Bacillus subtilis rplR (Large ribosomal subunit protein uL18) [P46899]

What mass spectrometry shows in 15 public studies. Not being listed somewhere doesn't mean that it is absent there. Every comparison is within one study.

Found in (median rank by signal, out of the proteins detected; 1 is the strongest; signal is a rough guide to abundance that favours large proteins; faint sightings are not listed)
cultured cells; rank 110 of 1600 (9 studies, middle half 49 to 170)
pellicle biofilm; rank 180 of 2500 (1 study)
spores and germinating cells; rank 170 of 1500 (1 study)
spores; rank 250 of 1500 (2 studies, 230 to 270)

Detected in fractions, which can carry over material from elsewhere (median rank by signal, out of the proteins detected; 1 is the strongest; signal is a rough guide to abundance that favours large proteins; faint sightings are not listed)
cultured cells, soluble fraction; rank 82 of 1700 (1 study)
cultured cells, cytosol; rank 100 of 930 (2 studies, 90 to 110)

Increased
cytosolic proteins of Bacillus subtilis 168 trp+ grown in Belitsky minimal medium | 1 mM diamide for 1 h vs untreated control | 1.8x (n=3)
Bacillus subtilis PY79 cells with clean deletion of rsbRA-rsbS and all other stressosome components vs Bacillus subtilis PY79 wild-type cells | stressosome component deletion vs wild type, untreated | 1.6x (n=3)

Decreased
Bacillus subtilis PY79 cells with clean deletion of rsbRA-rsbS and all other stressosome components | 3% ethanol (60 min) vs untreated, in stressosome deletion strain | 1.6x (n=3)
Bacillus subtilis 168 cells grown in LB | transition phase vs late exponential phase, wild type | 2.1x (n=4)